# Drosophila melanogaster Acox57D-p – Acyl-coenzyme A oxidase

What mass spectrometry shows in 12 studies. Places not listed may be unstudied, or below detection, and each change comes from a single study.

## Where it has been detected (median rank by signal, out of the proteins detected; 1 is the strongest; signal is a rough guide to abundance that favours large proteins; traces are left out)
* midgut [no. 1000 of 1900 (2 studies, 810 to 1200)]
* S2R+ cells [no. 1600 of 4200 (1 study)]
* flight muscle [no. 1300 of 2200 (1 study)]
* whole body [no. 1900 of 4900 (2 studies, 1800 to 2000)]
* head [no. 2300 of 5800 (2 studies, 2200 to 2500)]
* prepupa [no. 2600 of 6900 (1 study)]
* testis [no. 2800 of 5700 (1 study)]

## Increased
* P. entomophila infection (6 h) vs uninfected — dissected guts of adult male Drosophila melanogaster — 1.5x (n=5)
* P. entomophila infection (16 h) vs uninfected — dissected guts of adult female Drosophila melanogaster — 1.5x (n=5)
* heterozygous atg2 mutation vs mtDNA mutator alone — whole third instar Drosophila melanogaster larvae — 2.3x (n=4)
* heterozygous dilp1 mutation vs mtDNA mutator alone — whole third instar Drosophila melanogaster larvae — 2.1x (n=4)
* heterozygous tim14 mutation vs mtDNA mutator alone — whole third instar Drosophila melanogaster larvae — 1.9x (n=4)
* additional heterozygous Xrp1 M2-73 mutation vs RpS3 heterozygous mutant alone — wing imaginal discs of third-instar larvae of Drosophila melanogaster — 1.5x (n=3)

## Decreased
* POLγ exonuclease-deficient mtDNA mutator vs tamas wild-type control — whole third instar Drosophila melanogaster larvae — 2.1x (n=4)
* Fl(2)d knockdown vs lacZ control knockdown — Drosophila S2R+ cells — 1.7x (n=4)
* RpS3 heterozygous mutant vs wild type — wing imaginal discs of third-instar larvae of Drosophila melanogaster — 1.6x (n=3)